# DnaJ heat shock protein family (Hsp40) member A4 (DNAJA4) in Sus scrofa

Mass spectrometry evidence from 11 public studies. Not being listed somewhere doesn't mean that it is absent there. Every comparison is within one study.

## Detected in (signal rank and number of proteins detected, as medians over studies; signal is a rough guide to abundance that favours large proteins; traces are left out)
- left ventricle: #440 of 5000 (1 study)
- right ventricle: #500 of 5000 (1 study)
- right atrium: #610 of 5200 (1 study)
- left atrium: #690 of 5200 (1 study)
- skeletal muscle: #720 of 3000 (1 study)
- sperm: #570 of 1800 (1 study)
- longissimus dorsi muscle: #1000 of 5100 (1 study)
- heart left ventricle: #910 of 2400 (2 studies, 700 to 1100)
- heart: #900 of 2400 (1 study)
- sperm: #780 of 1700 (1 study)
- caudate nucleus: #1400 of 5100 (1 study)
- cerebral cortex: #1900 of 4600 (1 study)
- granulosa cells: #2600 of 4300 (1 study)
- endometrium: #2900 of 5100 (1 study)

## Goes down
- longissimus dorsi muscle of large-body Lijiang pigs; 6 months vs 0 months old, large-body Lijiang pigs: 1.8-fold (n=3)
- longissimus dorsi muscle of small-body Lijiang pigs; 6 months vs 0 months old, small-body Lijiang pigs: 2.6-fold (n=3)